**kelch domain-containing protein, putative (PF3D7_1205400) in Plasmodium falciparum**

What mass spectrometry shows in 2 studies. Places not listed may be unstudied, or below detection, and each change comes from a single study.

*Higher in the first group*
DPL deletion vs wild type, day 9, in Plasmodium falciparum IGP2 gametocytes in cultured human red blood cells: 1.5x (n=4)

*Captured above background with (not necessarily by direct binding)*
rapalog vs no rapalog (N-terminal miniTurbo), in streptavidin pull-downs from asynchronous blood-stage Plasmodium falciparum parasites with endogenously tagged AP1 mu subunit and N-terminally fused miniTurbo: 4.1x (n=2)
rapalog vs no rapalog (C-terminal miniTurbo), in streptavidin pull-downs from asynchronous blood-stage Plasmodium falciparum parasites with endogenously tagged AP4 mu subunit and C-terminally fused miniTurbo: 5.4x (n=2)
rapalog vs no rapalog (N-terminal miniTurbo), in streptavidin pull-downs from asynchronous blood-stage Plasmodium falciparum parasites with endogenously tagged AP4 mu subunit and N-terminally fused miniTurbo: 6.6x (n=2)